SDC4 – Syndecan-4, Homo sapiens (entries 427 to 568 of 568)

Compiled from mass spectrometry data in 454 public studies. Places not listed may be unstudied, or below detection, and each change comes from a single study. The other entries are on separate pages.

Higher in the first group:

EPEC-0 infection (2 h) vs uninfected — human SNU-C5 colorectal cancer cells — 1.4-fold (n=2)
hypoxia vs normoxia, both at pH 6.4 — human SW1222 colorectal cancer cells — 1.6-fold (n=3)
acidic pH 6.4 vs pH 7.4, both in hypoxia — human SW1222 colorectal cancer cells — 1.9-fold (n=3)
semantic dementia vs non-demented controls — laser-microdissected grey matter of temporal cortex from human post-mortem brain — 1.7-fold (n=22)
early-onset Alzheimer's disease vs age-matched cognitively unimpaired younger controls — post-mortem middle temporal lobe grey matter from human donors — 2-fold (n=11)
chloroquine vs untreated — small extracellular vesicles from human triple-negative breast cancer cells — 1.5-fold (n=3)
2% DMSO vs N2B27 medium without DMSO — human naive pluripotent stem cells differentiated in 2D culture toward trophectoderm — 1.9-fold
Nutlin-3a (24 h) vs DMSO, in RFX7 knock-out cells — human U2OS osteosarcoma cells — 2.3-fold (n=10)
32 °C vs 37 °C in non-silencing control cells — human U-2 OS osteosarcoma cells — 1.8-fold (n=4)
32 °C vs 37 °C in CPSF6 knockdown cells — human U-2 OS osteosarcoma cells — 1.6-fold (n=4)
100 mM ethanol for 48 h vs untreated — human VL-17A cells (HepG2 derivative overexpressing alcohol dehydrogenase and CYP2E1) — 2.5-fold (n=5)

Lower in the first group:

22Rv1 prostate cancer cells vs benign RWPE-1 cells, both in MEM — human 22Rv1 prostate cancer cells vs human RWPE-1 benign prostate epithelial cells — quantified only in RWPE-1 MEM (n=3)
A. baumannii outer membrane vesicles (100 μg/ml, 3 h) vs PBS — human A549 lung epithelial cells — 8.2-fold (n=5)
osteogenic induction for 14 days vs growth medium (day 0), mock control cells — human ASC/TERT1 adipose-derived mesenchymal stem cells carrying an empty vector — 1.8-fold (n=3)
SARS-CoV infection vs mock, both vehicle-treated — primary normal human bronchial epithelial cells (NHBE) grown in culture — 1.6-fold (n=6)
SARS-CoV-2 infection (24 h) vs mock — human Calu-3 cells — 2.1-fold (n=3)
ancestral SARS-CoV-2 (3 days) vs UV-inactivated ancestral virus — human Calu-3 lung adenocarcinoma cells — 1.3-fold (n=3)
alpha variant SARS-CoV-2 (3 days) vs not infected — human Calu-3 lung adenocarcinoma cells — 1.4-fold (n=3)
wild-type anastellin (30 µM, 24 h) vs untreated — conditioned basal media from primary human coronary artery smooth muscle cells — quantified only in control (n=3)
L37AY40A mutant anastellin (30 µM, 24 h) vs untreated — conditioned basal media from primary human coronary artery smooth muscle cells — quantified only in control (n=3)
cortical organoids (IDMA medium) vs undifferentiated iPSCs — 10-week cortical organoids differentiated from human induced pluripotent stem cells vs human induced pluripotent stem cells (UCLiOO017-A-1 line) — quantified only in iPSC (n=3)
TXNIP knockout vs non-targeting control — serum-free conditioned medium (secretome) of human DLD1 colorectal cancer cells — 1.6-fold (n=3)
menadione vs untreated — human DU145 prostate cancer cells — 2.9-fold (n=4)
embryoid bodies vs iPSCs — embryoid bodies differentiated from human hi12 iPSCs vs human hi12 induced pluripotent stem cells — 1.6-fold (n=3)
embryoid body differentiation vs undifferentiated stem cells — embryoid bodies differentiated from human H9 embryonic stem cells vs human H9 embryonic stem cells — 1.3-fold (n=3)
toxic epidermal necrolysis vs healthy skin — pan-cytokeratin-positive keratinocytes laser-microdissected from FFPE skin biopsies of people — 3.1-fold (n=5)
polychromatophilic stage vs late basophilic stage — FACS-sorted erythroid cells from in vitro differentiation of human CD34+ hematopoietic stem and progenitor cells — 3.1-fold (n=4)
5 µM clomiphene citrate (24 h) vs untreated — secretome of human fallopian tube secretory epithelial cells expanded in culture from tubal tissue — 1.5-fold (n=3)
HSV-1 RF (3 h) vs mock — cytoplasmic fraction of primary human foreskin fibroblasts — 2-fold (n=3)
V8 protease (24 h) vs vehicle control — culture medium of human HaCaT keratinocytes — 25-fold (n=5)
TGFB1 (10 ng/mL, 48 h) vs untreated — human HCCLM3 hepatocellular carcinoma cells — 1.6-fold (n=3)
indisulam (24 h) vs DMSO — human HCT116 cells — 2.4-fold (n=6)
COX6B1 knockout vs wild type — human HEK293 cells — quantified only in Wild type (n=3)
serum-free substitute vs fetal bovine serum at seeding, 3 weeks culture — 3D spheroids of primary human hepatocytes — 1.9-fold (n=4)
diclofenac plus interleukin-6 vs interleukin-6 alone — human HepG2 hepatoma cells — 1.9-fold (n=3)
diclofenac vs DMSO vehicle — human HepG2 hepatoma cells — 1.9-fold (n=3)
PRMT6 knockout vs none, both in JMJD5 knockout cells — human HepG2 cells — 1.7-fold (n=3)
vaccinia virus 8 h vs 18 h mock — human HFFF-TERT fibroblasts — 1.5-fold (n=3)
vaccinia virus 12 h vs 18 h mock — human HFFF-TERT fibroblasts — 2.2-fold (n=3)
vaccinia virus 18 h vs 18 h mock — human HFFF-TERT fibroblasts — 2.5-fold (n=3)
narciclasine (24 h) vs DMSO — human HMC3 microglial cells — 1.7-fold (n=3)
MERS-CoV infection (24 h) vs mock — human Huh7 hepatoma cells — 1.5-fold (n=3)
Zika virus infection vs mock, in empty-vector control cells — human Huh7.5 hepatoma cells transduced with lentivirus — quantified only in control mock (n=4)
dengue virus 2 infection vs mock, in empty-vector control cells — human Huh7.5 hepatoma cells transduced with lentivirus — quantified only in control mock (n=5)
DMAG-17 (3 days) vs untreated — proliferative early-passage human IMR90 lung fibroblasts — 1.6-fold (n=3)
serum starvation (0.01% FBS, 1 day) vs complete medium — proliferative early-passage human IMR90 lung fibroblasts — 1.7-fold (n=3)
hydrogen peroxide (2 h, lysed 24 h later) vs untreated — proliferative early-passage human IMR90 lung fibroblasts — 1.8-fold (n=3)
replicative senescence vs proliferative, both treated with 8 uM Bortezomib for 4 h — human IMR90 lung fibroblasts — 1.5-fold (n=4)
8 uM Bortezomib (4 h) vs untreated, proliferative cells — human IMR90 lung fibroblasts — 1.5-fold (n=4)
8 uM Bortezomib (4 h) vs untreated, senescent cells — human IMR90 lung fibroblasts — 1.9-fold (n=4)
Ngn2-induced neurons (18 days) vs hiPSCs — human hiPSC-derived Ngn2-induced neurons vs human hiPSCs — 4.3-fold (n=2)
day 1 vs day 0 of neuronal differentiation — H9 human embryonic stem cells differentiating into induced neurons by NGN2 induction — 1.5-fold (n=2)
day 2 vs day 0 of neuronal differentiation — H9 human embryonic stem cells differentiating into induced neurons by NGN2 induction — 2.1-fold (n=2)
day 4 vs day 0 of neuronal differentiation — H9 human embryonic stem cells differentiating into induced neurons by NGN2 induction — 2.7-fold (n=2)
day 6 vs day 0 of neuronal differentiation — H9 human embryonic stem cells differentiating into induced neurons by NGN2 induction — 4.1-fold (n=2); this study has 3 more such comparisons
iPSC 201B7 vs parental dermal fibroblasts — human induced pluripotent stem cells 201B7 vs human dermal fibroblasts HDF1388 in culture — 2-fold (n=3)
lesional vs non-lesional skin of psoriasis patients — laser-microdissected inner epidermis (excluding stratum corneum) of human skin biopsies — 2.1-fold (n=8)
lesional psoriasis skin vs healthy control skin — laser-microdissected inner epidermis (excluding stratum corneum) of human skin biopsies — 1.7-fold (n=8)
day 3 of neuronal differentiation vs undifferentiated iPSCs — human KOLF2.1J iPSCs differentiated into neurons in culture — 7.1-fold (n=5)
day 7 of neuronal differentiation vs undifferentiated iPSCs — human KOLF2.1J iPSCs differentiated into neurons in culture — quantified only in day 0 (n=5)
day 10 of neuronal differentiation vs undifferentiated iPSCs — human KOLF2.1J iPSCs differentiated into neurons in culture — quantified only in day 0 (n=5)
day 14 of neuronal differentiation vs undifferentiated iPSCs — human KOLF2.1J iPSCs differentiated into neurons in culture — quantified only in day 0 (n=5); this study has 2 more such comparisons
pitavastatin plus GGPP vs pitavastatin alone, in BRAF-inhibitor resistant cells — human K029A melanoma cells — 4.2-fold (n=3)
hypoxia (1% O2, 48 h) vs normoxia at day 20 — iPSC-derived kidney organoids at day 20 of differentiation — 2.1-fold (n=4)
TGF-β1 (48 h) vs untreated — culture medium of human kidney PDGFRβ+ mesenchymal cells — 1.5-fold (n=3)
TGF-β1 (96 h) vs untreated — culture medium of human kidney PDGFRβ+ mesenchymal cells — 1.7-fold (n=3)
differentiation day 1 (24 h) vs proliferating myoblasts (day -1) — immortalized human KM155C25 skeletal muscle satellite cells — 2.2-fold (n=3)
differentiation day 2 (48 h) vs proliferating myoblasts (day -1) — immortalized human KM155C25 skeletal muscle satellite cells — 2-fold (n=3)
differentiation day 3 (72 h) vs proliferating myoblasts (day -1) — immortalized human KM155C25 skeletal muscle satellite cells — 2.7-fold (n=3)
differentiation day 4 (96 h) vs proliferating myoblasts (day -1) — immortalized human KM155C25 skeletal muscle satellite cells — 3-fold (n=3)
lymphocyte-rich hepatocellular carcinoma vs adjacent normal tissue — formalin-fixed paraffin-embedded liver tissue from patients with hepatocellular carcinoma — 2.2-fold (n=13)
LNCaP prostate cancer cells vs benign RWPE-1 cells, both in MEM — human LNCaP prostate cancer cells vs human RWPE-1 benign prostate epithelial cells — quantified only in RWPE-1 MEM (n=3)
10 nM R1881 vs ethanol vehicle — human LNCaP cells grown in charcoal-stripped serum medium — quantified only in vehicle (n=3)
transformed M1B26 cells vs MCF10A cells — FACS-sorted green-labelled human M1B26 cells (transformed MCF10A derivative) vs FACS-sorted red-labelled human MCF10A breast epithelial cells — 2.4-fold (n=5)
stimulation (anti-CD3/CD28, IL-12, IL-18, 18 h) vs IL-2 only — IL-2 expanded human MAIT cells isolated from blood and cultured — 1.8-fold (n=4)
doxycycline-induced expanded PABPN1 (Ala16) vs vehicle — cytosolic fraction of human MB135 myoblasts with inducible PABPN1 Ala16 — 2.1-fold (n=3)
coculture with M1B26 cells (bulk red cells) vs MCF10A cells alone — FACS-sorted red-labelled human MCF10A breast epithelial cells — 2-fold (n=5)
FGF2 (24 h) vs control — human MCF-7 breast cancer cells — 1.5-fold (n=3)
FGF4 (24 h) vs control — human MCF-7 breast cancer cells — 1.9-fold (n=3)
long-term estrogen-deprived (LTED) vs parental, both serum-starved and unstimulated — human MCF7 breast cancer cells — 1.9-fold (n=3)
palbociclib (7 days) vs DMSO — serum-free culture medium of human MDA-MB-231 breast cancer cells — 1.4-fold (n=3)
radioresistant vs parental (radiosensitive) — human MDA-MB-231 triple-negative breast cancer cells — 1.6-fold (n=3)
100 nM crenolanib vs DMSO control — extracellular vesicles secreted by human MOLM-14 acute myeloid leukemia cells — 2.5-fold (n=3)
10 nM crenolanib plus 50 nM HPI-1 vs DMSO control — extracellular vesicles secreted by human MOLM-14 acute myeloid leukemia cells — 2.3-fold (n=3)
extracellular ORF8 (12 h) vs mock — human monocyte-derived M1 macrophages (M-CSF differentiated, then LPS and IFN-γ for 2 days) — 1.8-fold (n=3)
TGFb1 (20 ng/ml, 5 h) vs untreated, both with control siRNA — conditioned medium of immortalized Duchenne muscular dystrophy human myotubes — 3.8-fold (n=3)
TGFb1 (20 ng/ml, 5 h) vs untreated, both with SETDB1 knockdown — conditioned medium of immortalized Duchenne muscular dystrophy human myotubes — 3.1-fold (n=3)
SARS-CoV-2 infection (72 h) vs mock infection — primary human nasal epithelial cells differentiated at air-liquid interface — 2.1-fold (n=6)
IFN-γ (24 h) vs no IFN-γ, both with negative control siRNA — human NCI-H1944 lung adenocarcinoma cells — 1.9-fold (n=3)
IFN-γ (48 h) vs no IFN-γ, both with negative control siRNA — human NCI-H1944 lung adenocarcinoma cells — 1.4-fold (n=3)
IFN-γ (24 h) vs no IFN-γ, both with PTP4A1 siRNA — human NCI-H1944 lung adenocarcinoma cells — 1.9-fold (n=3)
IFN-γ (48 h) vs no IFN-γ, both with PTP4A1 siRNA — human NCI-H1944 lung adenocarcinoma cells — 1.4-fold (n=3)
radioresistant OE33R vs parental radiosensitive OE33P — human OE33 oesophageal adenocarcinoma cells — 1.8-fold (n=4)
vvDD-IL15 vaccinia virus infection vs mock — human PANC-1 pancreatic carcinoma cells — 1.3-fold (n=4)
crenolanib vs PDGFB — conditioned medium of human pancreatic stellate cells — 3.3-fold (n=3)
diclofenac (6 h) vs untreated — primary human hepatocytes in culture — 1.6-fold (n=3)
interleukin-6 plus diclofenac vs interleukin-6 alone (6 h) — primary human hepatocytes in culture — 1.8-fold (n=3)
palbociclib alone (enlarged) vs palbociclib plus Torin1 for 6 days — human RPE1 cells arrested in G1 with palbociclib — 1.7-fold (n=3)
KSFM vs MEM culture medium in RWPE-1 cells — human RWPE-1 benign prostate epithelial cells — 1.5-fold (n=3)
10 µM TBBPA vs DMSO (4 days) — in vitro differentiated human SGBS adipocytes — 1.8-fold (n=4)
10 µM TBBPS vs DMSO (4 days) — in vitro differentiated human SGBS adipocytes — 2.2-fold (n=4)
rosiglitazone vs DMSO (8 days) — in vitro differentiated human SGBS adipocytes — 1.7-fold (n=3)
10 µM TBBPA vs DMSO (8 days) — in vitro differentiated human SGBS adipocytes — 2.1-fold (n=4); this study has 2 more such comparisons
4 days vs 0 min of differentiation — human pluripotent stem cells differentiating into cerebral organoids — 1.6-fold (n=4)
H2O2 (20 min) vs untreated — chromatin fraction of human U2OS cells — 2.8-fold (n=4)
H2O2 (60 min) vs untreated — chromatin fraction of human U2OS cells — 9.3-fold (n=4)
recipients 4 weeks after transplantation vs donors before transplantation — urine of people in living kidney transplantation — 5.2-fold (n=23)

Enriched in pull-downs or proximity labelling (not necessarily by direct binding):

p62 pull-down vs IgG control, untreated cells — anti-p62 immunoprecipitates from human A549 cells vs IgG control immunoprecipitates from human A549 cells — quantified only in p62 IP untreated (n=4)
wild-type KRAS PhastID pull-down vs no-bait control — PhastID proximity-labeling streptavidin pull-downs from human A549 cells — quantified only in KRAS WT bait (n=3)
KRAS G12C PhastID pull-down vs no-bait control — PhastID proximity-labeling streptavidin pull-downs from human A549 cells — quantified only in KRAS G12C bait (n=3)
KRAS G12D PhastID pull-down vs no-bait control — PhastID proximity-labeling streptavidin pull-downs from human A549 cells — quantified only in KRAS G12D bait (n=3)
FLAG-PLIN5(Δ461-463) pull-down vs FLAG-β-Gal pull-down — anti-FLAG pull-downs from human AC16 cardiomyocytes — quantified only in PLIN5 Δ461-463 IP (n=3)
anti-PD-L1 proximity biotinylation pull-down vs IgG1 isotype control — streptavidin pull-downs of surface proximity-biotinylated proteins from human BLM melanoma cells — 3.5-fold (n=3)
nanoparticle set B enrichment vs no nanoparticles — human cerebrospinal fluid peptides in the flow-through of mixed-mode anion exchange glycopeptide enrichment — quantified only in Nanoparticle B (n=2)
GFP-Arx1 pull-down vs untagged control — anti-GFP pull-downs from human HCT116 cells — 8.7-fold (n=3)
FLAG-BAD pull-down vs empty vector pull-down — anti-FLAG pull-downs from human HKE3 colon cancer cells — 9.1-fold (n=6)
anti-AAK1 IP from wild-type vs AAK1 knockout cells — anti-AAK1 immunoprecipitates from human hTERT RPE1 cells — 8.9-fold (n=4)
His6-Max pull-down vs His6-GFP control pull-down — His6-tagged bait pull-downs on m-IMAC columns from human MCF-7 cell lysate — 4-fold (n=3, technical repeats)
Ac4GalNAz-labelled pull-down vs vehicle (DMSO) pull-down — streptavidin pull-downs of newly synthesized extracellular matrix proteins from human NCI-H358 lung carcinoma cells grown in decellularized rat lung scaffolds — 21-fold (n=3)
Ac4GalNAz-labelled pull-down vs vehicle (DMSO) pull-down — streptavidin pull-downs of newly synthesized extracellular matrix proteins from human NCI-H358 lung carcinoma cell tumoroids — 85-fold (n=4)
StcE E447D pull-down vs unenriched lysate — StcE E447D mucin pull-downs from human SK-BR-3 breast cancer cell lysate vs human SK-BR-3 breast cancer cell lysate — 440-fold (n=3)
anti-gH IP of cells with wild-type gO virions vs uninfected cells — anti-gH immunoprecipitates from human TIME microvascular endothelial cells — quantified only in WT virions (n=3)
surface-biotinylated capture vs control capture, normoxia — streptavidin pull-downs from human U87MG glioma cells — quantified only in Surface normoxia (n=3)
surface-biotinylated capture vs control capture, hypoxia — streptavidin pull-downs from human U87MG glioma cells — quantified only in Surface hypoxia (n=3)

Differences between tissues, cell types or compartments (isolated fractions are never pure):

late vs early endosomes, infected without amphotericin B — Homo sapiens A549 cells — 2-fold lower (n=3)
CAF secretome vs colorectal cancer cell secretome — Homo sapiens culture medium — 1.8-fold lower (n=9)
P1 subpopulation vs unfractionated bulk sEVs — Homo sapiens cardiac progenitor cells extracellular vesicles — 15-fold lower (n=4)
P1 vs P2 subpopulation — small extracellular vesicles from human cardiac progenitor cell cultures, SEC-separated — 10-fold lower (n=4)
fibroblasts vs iPSCs — Homo sapiens — 3.4-fold higher (n=3)
foreskin fibroblasts vs H9 embryonic stem cells — Homo sapiens — 1.4-fold higher (n=3)
foreskin fibroblasts vs HS980 embryonic stem cells — Homo sapiens — 1.4-fold higher (n=3)
HepG2 cells vs PH5CH hepatocytes — Homo sapiens — 3.1-fold higher (n=3)
hiPS cells vs HEK293 cells, both carrying inducible KRAB-dCas9 — Homo sapiens — quantified only in inducible CRISPRi hiPSC (n=3)
MoVes vs small EVs — extracellular vesicles from human MDA-MB-231 breast cancer cells — 14-fold lower (n=3)
extracellular vesicle fraction vs soluble factor fraction — serum-free conditioned medium of human MRC5 lung fibroblasts — 2.8-fold higher (n=5)
SCC-25 cells vs HSC-6 cells — Homo sapiens — 2.7-fold lower (n=3)

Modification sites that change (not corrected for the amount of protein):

K175 ubiquitylation (GlyGly on lysine) (P31431): atrial fibrillation vs sinus rhythm — left atrial appendage tissue of patients undergoing cardiac valve surgery — 1.8-fold higher (n=3)
K190 ubiquitylation (GlyGly on lysine) (P31431): atrial fibrillation vs sinus rhythm — left atrial appendage tissue of patients undergoing cardiac valve surgery — 1.8-fold higher (n=3)
T193 phosphorylation (P31431): 10% serum (10 min) vs untreated — human ML-1 cells — 1.9-fold lower (n=4)
Y197 phosphorylation (P31431): pancreatic tumor vs non-tumor tissue — human pancreatic tissue — 3-fold higher (n=15)
Y197 phosphorylation (P31431): DYRK1A(WT)-SFB overexpression vs parental — human RPE-1 retinal pigment epithelial cells — 1.3-fold higher (n=4)
Y197 phosphorylation (P31431): kinase-dead DYRK1A(K188R)-SFB vs wild-type DYRK1A-SFB overexpression — human RPE-1 retinal pigment epithelial cells — 2-fold lower (n=4)